# High-dose Fasnall (40 uM) and the intracellular metabolome of human BT-474 breast cancer cells

BT-474 breast cancer cells were incubated with 40 uM Fasnall or DMSO vehicle for 24 hours, and intracellular metabolites were quantified by targeted HILIC LC-MS/MS in positive mode. Fasnall was originally described as a fatty acid synthase inhibitor, but this study shows it blocks mitochondrial Complex I, which restricts regeneration of NAD+ and oxidative ATP production.

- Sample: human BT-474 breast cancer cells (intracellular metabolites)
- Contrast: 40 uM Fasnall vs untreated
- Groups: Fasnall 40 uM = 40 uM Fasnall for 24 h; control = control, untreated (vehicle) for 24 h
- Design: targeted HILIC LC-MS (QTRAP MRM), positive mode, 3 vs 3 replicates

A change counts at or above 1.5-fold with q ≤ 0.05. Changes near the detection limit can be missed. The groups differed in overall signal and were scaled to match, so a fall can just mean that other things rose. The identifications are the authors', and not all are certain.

Of 92 compounds compared, 31 were higher and 30 lower in “Fasnall 40 uM” than in “control”.

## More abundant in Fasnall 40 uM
Hypoxanthine: 170x, 3/3 agree; 4-Aminobenzoic acid: 20x, 3/3 agree; Histidine: 9.4x, 3/3 agree; Guanine: 8x, 3/3 agree; Lysine: 6.1x, 3/3 agree; Choline: 5.8x, 3/3 agree; Acetylcholine: 3.6x, 3/3 agree; Adenine: 3x, 3/3 agree; CAR 18:1: 2.8x, 3/3 agree; Valine: 2.8x, 3/3 agree; Cytidine: 2.6x, 3/3 agree; Citrulline: 2.5x, 3/3 agree; Tryptophan: 2.5x, 3/3 agree; CAR 1:0: 2.4x, 3/3 agree; Tyrosine: 2.4x, 3/3 agree; Kynurenic acid: 2.3x, 3/3 agree; CAR 17:1: 2.3x, 3/3 agree.
CAR 18:0: 2.3x, 3/3 agree; Threonine: 2.2x, 3/3 agree; CAR 17:0: 2.2x, 3/3 agree; Leucine: 2.2x, 3/3 agree; Isoleucine: 2.2x, 3/3 agree; CAR 20:1: 2.1x, 3/3 agree; Ornithine: 2.1x, 3/3 agree; AMP: 2x, 3/3 agree; Glutamine: 1.9x, 3/3 agree; Proline: 1.8x, 3/3 agree; Methionine: 1.7x, 3/3 agree; CAR 16:1: 1.7x, 3/3 agree; CAR 16:0: 1.5x, 3/3 agree; Ethanolamine: 1.5x, 3/3 agree.

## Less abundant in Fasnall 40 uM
Malonyl-CoA: 50x, 3/3 agree; CAR 5:0: 21x, 3/3 agree; CAR 3:0: 15x, 3/3 agree; CAR 4:0: 8x, 3/3 agree; ATP: 6.1x, 3/3 agree; Glutathione: 5.8x, 3/3 agree; CAR 6:0: 3.8x, 3/3 agree; CAR 8:0: 3x, 3/3 agree; Myristoyl-CoA: 2.7x, 3/3 agree; NAD+: 2.7x, 3/3 agree; Inosine: 2.7x, 3/3 agree; N-Acetylmethionine: 2.6x, 3/3 agree; CAR 13:0: 2.6x, 3/3 agree; Pantothenic acid: 2.4x, 3/3 agree; Guanosine: 2.4x, 3/3 agree; Urea: 2.4x, 3/3 agree; CAR 12:1: 2.3x, 3/3 agree; CAR 11:0: 2.2x, 3/3 agree; Octanoyl-CoA: 2.1x, 3/3 agree; CAR 10:0: 2.1x, 3/3 agree; CAR 14:1: 2x, 3/3 agree; Thiamine: 1.9x, 3/3 agree; ADP: 1.9x, 3/3 agree; Adenosylcobalamin: 1.8x, 3/3 agree; Carnitine: 1.7x, 3/3 agree; CAR 7:0: 1.7x, 3/3 agree; Formyl-CoA: 1.7x, 3/3 agree; GABA: 1.7x, 3/3 agree; Biotin: 1.7x, 3/3 agree; Pyroglutamic acid: 1.7x, 3/3 agree.

Hypoxanthine rises most, alongside guanine and adenine, while ATP, ADP, inosine and guanosine fall, indicating degradation of the adenine and guanine nucleotide pool. Malonyl-CoA drops sharply and C3 to C6 acylcarnitines fall, whereas several long-chain acylcarnitines increase. At this dose a broad share of the measured metabolites shift.